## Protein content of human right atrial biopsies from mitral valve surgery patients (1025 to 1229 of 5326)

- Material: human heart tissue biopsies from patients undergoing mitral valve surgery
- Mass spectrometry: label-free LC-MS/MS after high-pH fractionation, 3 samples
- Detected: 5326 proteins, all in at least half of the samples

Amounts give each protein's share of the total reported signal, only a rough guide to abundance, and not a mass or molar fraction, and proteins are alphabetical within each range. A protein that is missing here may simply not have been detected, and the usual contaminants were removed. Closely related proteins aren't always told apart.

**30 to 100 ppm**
Symbol,Protein
ACLY,ATP-citrate synthase
ACTR2,Actin-related protein 2
AIMP1,aminoacyl tRNA synthetase complex-interacting multifunctional protein 1
AKR1C3,Aldo-keto reductase family 1 member C3
ALDH1A2,Retinal dehydrogenase 2
ALDH3A2,Aldehyde dehydrogenase family 3 member A2
AP2A1,AP-2 complex subunit alpha-1
AP2M1,AP-2 complex subunit mu
APEH,Acylamino-acid-releasing enzyme
APEX1,DNA repair nuclease/redox regulator APEX1
APMAP,Adipocyte plasma membrane-associated protein
ARCN1,Coatomer subunit delta
ARF3,ADP-ribosylation factor 3
ARHGEF12,Rho guanine nucleotide exchange factor 12
ARPC1B,Actin-related protein 2/3 complex subunit 1B
ASPH,Aspartyl/asparaginyl beta-hydroxylase
ASS1,Argininosuccinate synthase
ATOX1,Copper transport protein ATOX1
ATP1A2,Sodium/potassium-transporting ATPase subunit alpha-2
ATP6V1B2,"V-type proton ATPase subunit B, brain isoform"
BCAM,Basal cell adhesion molecule
BCAT2,"Branched-chain-amino-acid aminotransferase, mitochondrial"
BCKDHB,"2-oxoisovalerate dehydrogenase subunit beta, mitochondrial"
BDH2,Dehydrogenase/reductase SDR family member 6
BPHL,Serine hydrolase BPHL
BPNT1,"3'(2'),5'-bisphosphate nucleotidase 1"
C11orf54,Ester hydrolase C11orf54
C8A,Complement component C8 alpha chain
C8B,Complement component C8 beta chain
CA3,Carbonic anhydrase 3
CACNA2D2,Voltage-dependent calcium channel subunit alpha-2/delta-2
CAND1,Cullin-associated NEDD8-dissociated protein 1
CD9,CD9 antigen
CDC37,Hsp90 co-chaperone Cdc37
CLIP1,CAP-Gly domain-containing linker protein 1
CMC1,COX assembly mitochondrial protein homolog
CNP,"2',3'-cyclic-nucleotide 3'-phosphodiesterase"
COBL,Protein cordon-bleu
COL15A1,Collagen alpha-1(XV) chain
COMT,Catechol O-methyltransferase
COPS2,COP9 signalosome complex subunit 2
CZIB,CXXC motif containing zinc binding protein
DAP3,Small ribosomal subunit protein mS29
DDX17,DEAD (Asp-Glu-Ala-Asp) box helicase 17
DDX3X,"DEAD (Asp-Glu-Ala-Asp) box helicase 3, X-linked"
DKK3,Dickkopf-related protein 3
DNAJC11,DnaJ homolog subfamily C member 11
DSG2,Desmoglein-2
DYNC1I2,Cytoplasmic dynein 1 intermediate chain 2
DYNC1LI1,Cytoplasmic dynein 1 light intermediate chain 1
DYNLL2,"Dynein light chain 2, cytoplasmic"
ECHDC1,Ethylmalonyl-CoA decarboxylase
EIF2S3/EIF2S3B,Eukaryotic translation initiation factor 2 subunit 3
EIF4G1,Eukaryotic translation initiation factor 4 gamma 1
EIF4H,Eukaryotic translation initiation factor 4H
EPB41L3,Band 4.1-like protein 3
ERLIN2,ER lipid raft associated 2
ERP29,Endoplasmic reticulum resident protein 29
ESYT1,Extended synaptotagmin-1
F12,Coagulation factor XII
F9,Coagulation factor IX
FDXR,ferredoxin reductase
FKBP1A,Peptidyl-prolyl cis-trans isomerase FKBP1A
FUBP3,Far upstream element-binding protein 3
GART,Trifunctional purine biosynthetic protein adenosine-3
GATC,"Glutamyl-tRNA(Gln) amidotransferase subunit C, mitochondrial"
GNPDA1,Glucosamine-6-phosphate deaminase 1
HARS2,"Histidine--tRNA ligase, mitochondrial"
HBG2,"hemoglobin, gamma G"
HMGB2,High mobility group protein B2
HMGCL,"Hydroxymethylglutaryl-CoA lyase, mitochondrial"
HPRT1,Hypoxanthine-guanine phosphoribosyltransferase
HSD17B12,Very-long-chain 3-oxoacyl-CoA reductase
HSPA12A,Heat shock 70 kDa protein 12A
HUWE1,E3 ubiquitin-protein ligase HUWE1
IAH1,Isoamyl acetate-hydrolyzing esterase 1 homolog
IMPDH2,Inosine-5'-monophosphate dehydrogenase 2
ITLN1,Intelectin-1
JPH2,Junctophilin-2
KHSRP,Far upstream element-binding protein 2
LACTB,"Serine beta-lactamase-like protein LACTB, mitochondrial"
LAMA4,Laminin subunit alpha-4
LMCD1,LIM and cysteine-rich domains protein 1
LMOD1,Leiomodin-1
LTBP2,Latent-transforming growth factor beta-binding protein 2
MACF1,"Microtubule-actin cross-linking factor 1, isoforms 1/2/3/4/5"
MACROD1,ADP-ribose glycohydrolase MACROD1
MAPRE1,Microtubule-associated protein RP/EB family member 1
MAT2A,S-adenosylmethionine synthase isoform type-2
MCEE,"Methylmalonyl-CoA epimerase, mitochondrial"
MFAP2,Microfibrillar-associated protein 2
MICOS13,MICOS complex subunit MIC13
MIX23,Protein MIX23
MLEC,Malectin
MPC2,Mitochondrial pyruvate carrier 2
MRPS5,Small ribosomal subunit protein uS5m
MYOF,Myoferlin
NAXD,ATP-dependent (S)-NAD(P)H-hydrate dehydratase
NDUFA11,NADH dehydrogenase [ubiquinone] 1 alpha subcomplex subunit 11
NDUFB1,NADH dehydrogenase [ubiquinone] 1 beta subcomplex subunit 1
NDUFB11,"NADH dehydrogenase (ubiquinone) 1 beta subcomplex, 11, 17.3kDa"
NDUFB5,"NADH dehydrogenase [ubiquinone] 1 beta subcomplex subunit 5, mitochondrial"
NDUFB8,"NADH dehydrogenase [ubiquinone] 1 beta subcomplex subunit 8, mitochondrial"
NEDD8-MDP1,NEDD8-MDP1 readthrough
NID1,Nidogen-1
NIT1,Deaminated glutathione amidase
NUBPL,Iron-sulfur cluster transfer protein NUBPL
NUCB2,Nucleobindin-2
NUCKS1,Nuclear ubiquitous casein and cyclin-dependent kinase substrate 1
NUDC,Nuclear migration protein nudC
NUMA1,Nuclear mitotic apparatus protein 1
OGDHL,"2-oxoglutarate dehydrogenase-like, mitochondrial"
OXSM,"3-oxoacyl-[acyl-carrier-protein] synthase, mitochondrial"
PACSIN2,Protein kinase C and casein kinase substrate in neurons protein 2
PAFAH1B2,Platelet-activating factor acetylhydrolase IB subunit alpha2
PAICS,Bifunctional phosphoribosylaminoimidazole carboxylase/phosphoribosylaminoimidazole succinocarboxamide synthetase
PANK4,4'-phosphopantetheine phosphatase
PCBD1,Pterin-4-alpha-carbinolamine dehydratase
PCBD2,Pterin-4-alpha-carbinolamine dehydratase 2
PDP1,"[Pyruvate dehydrogenase [acetyl-transferring]]-phosphatase 1, mitochondrial"
PDPR,"Pyruvate dehydrogenase phosphatase regulatory subunit, mitochondrial"
PEA15,Astrocytic phosphoprotein PEA-15
PFKL,"ATP-dependent 6-phosphofructokinase, liver type"
PGLS,6-phosphogluconolactonase
PGLYRP2,N-acetylmuramoyl-L-alanine amidase
PGP,Glycerol-3-phosphate phosphatase
PHGDH,phosphoglycerate dehydrogenase
PLA2G2A,"Phospholipase A2, membrane associated"
PNPO,Pyridoxine-5'-phosphate oxidase
PPP1R12A,Protein phosphatase 1 regulatory subunit 12A
PPP1R12C,Protein phosphatase 1 regulatory subunit 12C
PPP2R2A,Serine/threonine-protein phosphatase 2A 55 kDa regulatory subunit B alpha isoform
PRKAA2,5'-AMP-activated protein kinase catalytic subunit alpha-2
PRKAR2B,cAMP-dependent protein kinase type II-beta regulatory subunit
PROS1,Vitamin K-dependent protein S
PRPS1,Ribose-phosphate pyrophosphokinase 1
PSMB3,Proteasome subunit beta type-3
PSMB6,Proteasome subunit beta type-6
PSMD12,26S proteasome non-ATPase regulatory subunit 12
PSMD13,26S proteasome non-ATPase regulatory subunit 13
PSMD3,26S proteasome non-ATPase regulatory subunit 3
PSMD4,26S proteasome non-ATPase regulatory subunit 4
PSMD6,26S proteasome non-ATPase regulatory subunit 6
PSMD7,26S proteasome non-ATPase regulatory subunit 7
RAB2A,Ras-related protein Rab-2A
RAB5B,Ras-related protein Rab-5B
RAB6A,Ras-related protein Rab-6A
RDH14,Retinol dehydrogenase 14
REXO2,"Oligoribonuclease, mitochondrial"
RO60,RNA-binding protein RO60
RPL10,ribosomal protein L10
RPL17,ribosomal protein L17
RPL18A,Large ribosomal subunit protein eL20
RPL19,Large ribosomal subunit protein eL19
RPL23A,Large ribosomal subunit protein uL23
RPL26,Large ribosomal subunit protein uL24
RPL34,Large ribosomal subunit protein eL34
RPN2,Dolichyl-diphosphooligosaccharide--protein glycosyltransferase subunit 2
RPS14,Small ribosomal subunit protein uS11
RPS18,Small ribosomal subunit protein uS13
RPS2,Small ribosomal subunit protein uS5
RPS6,Small ribosomal subunit protein eS6
RRAS,Ras-related protein R-Ras
RUVBL1,RuvB-like 1
RUVBL2,RuvB-like 2
SAR1A,Small COPII coat GTPase SAR1A
SCO1,"Protein SCO1 homolog, mitochondrial"
SEC31A,Protein transport protein Sec31A
SERBP1,SERPINE1 mRNA-binding protein 1
SFXN1,Sideroflexin-1
SKP1,S-phase kinase-associated protein 1
SLC25A20,Mitochondrial carnitine/acylcarnitine carrier protein
SLC4A1,Band 3 anion transport protein
SLC8A1,Sodium/calcium exchanger 1
SMARCA5,SWI/SNF-related matrix-associated actin-dependent regulator of chromatin subfamily A member 5
SNX2,Sorting nexin-2
SORD,Sorbitol dehydrogenase
SPTA1,"spectrin, alpha, erythrocytic 1"
SQOR,"Sulfide:quinone oxidoreductase, mitochondrial"
SRSF3,Serine/arginine-rich splicing factor 3
SSB,Lupus La protein
STBD1,Starch-binding domain-containing protein 1
STOM,Stomatin
SUGT1,Protein SGT1 homolog
SULT1A3/SULT1A4,Sulfotransferase 1A3
SYNPO,Synaptopodin
TBCA,Tubulin-specific chaperone A
TCAP,Telethonin
TIMM13,Mitochondrial import inner membrane translocase subunit Tim13
TIMM8A,Mitochondrial import inner membrane translocase subunit Tim8 A
TJAP1,Tight junction-associated protein 1
TMEM43,Transmembrane protein 43
TOM1,Target of Myb1 membrane trafficking protein
TOMM20,Mitochondrial import receptor subunit TOM20 homolog
TPPP,Tubulin polymerization-promoting protein
TPR,Nucleoprotein TPR
TRIM28,Transcription intermediary factor 1-beta
TRIM4,E3 ubiquitin-protein ligase TRIM4
TRIM55,Tripartite motif-containing protein 55
TRIP4,Activating signal cointegrator 1
TUBA1A,Tubulin alpha-1A chain
TXLNB,Beta-taxilin
UBE2V2,Ubiquitin-conjugating enzyme E2 variant 2
VWA8,von Willebrand factor A domain-containing protein 8
XPNPEP1,Xaa-Pro aminopeptidase 1